**Glutathione peroxidase (NCU09534) in Neurospora crassa**

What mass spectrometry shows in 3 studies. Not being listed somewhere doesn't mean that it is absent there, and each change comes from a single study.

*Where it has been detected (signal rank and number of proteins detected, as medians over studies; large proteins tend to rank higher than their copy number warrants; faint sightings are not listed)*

• cultured cells: rank 910 of 3200 (2 studies, 580 to 1200)
• mycelium: rank 1700 of 3600 (1 study)
• conidia: rank 2100 of 3600 (1 study)